## AGP2 (General amino acid permease AGP2) in Saccharomyces cerevisiae [P38090]

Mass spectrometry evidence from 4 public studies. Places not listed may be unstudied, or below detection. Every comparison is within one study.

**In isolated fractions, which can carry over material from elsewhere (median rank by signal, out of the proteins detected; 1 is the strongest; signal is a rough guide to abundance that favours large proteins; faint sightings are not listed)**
  cultured cells, ER membranes, Elo3 immunoisolation; #540 of 2100 (1 study)
  cultured cells, ER membranes, Rtn1 immunoisolation; #580 of 2300 (1 study)

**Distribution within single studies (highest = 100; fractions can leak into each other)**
  fractions of cultured cells: ER membranes, Rtn1 immunoisolation 100, carbonate-washed membranes 53, crude membranes 28, whole 11

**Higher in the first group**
  oleate vs glucose as carbon source — whole cells of Saccharomyces cerevisiae strain BY4741 — quantified only in oleate (n=4)

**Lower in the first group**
  nitrogen limitation (C/N 30) vs carbon limitation — Saccharomyces cerevisiae chemostat cultures at dilution rate 0.2 per hour — 1.7-fold (n=2)
  nitrogen limitation (C/N 50) vs carbon limitation — Saccharomyces cerevisiae chemostat cultures at dilution rate 0.2 per hour — 2.1-fold (n=2)
  nitrogen limitation (C/N 115) vs carbon limitation — Saccharomyces cerevisiae chemostat cultures at dilution rate 0.2 per hour — 2.3-fold (n=2)
  2 h recovery vs YPE growth, wild type — Saccharomyces cerevisiae cells — 12-fold (n=3)

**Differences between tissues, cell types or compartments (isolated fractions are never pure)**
  Elo3-isolated ER membranes vs whole cell lysate — Saccharomyces cerevisiae cells expressing Elo3 bait grown in SCD complete medium — 14-fold higher (n=3)
  Rtn1-isolated ER membranes vs whole cell lysate — Saccharomyces cerevisiae cells expressing Rtn1 bait grown in SCD complete medium — 12-fold higher (n=3)